Title: pgam1.L (Phosphoglycerate mutase), Xenopus laevis

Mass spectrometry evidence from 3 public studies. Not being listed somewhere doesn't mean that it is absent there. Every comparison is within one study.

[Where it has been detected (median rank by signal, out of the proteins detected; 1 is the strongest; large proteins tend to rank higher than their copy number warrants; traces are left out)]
• D11 blastomere [#73 of 430 (1 study)]
• animal cap blastomeres [#120 of 740 (1 study)]
• oocytes [#360 of 5100 (1 study)]

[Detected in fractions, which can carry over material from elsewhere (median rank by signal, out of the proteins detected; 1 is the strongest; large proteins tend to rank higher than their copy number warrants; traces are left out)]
• D11 blastomere, aspirated subcellular portion [#44 of 1200 (1 study)]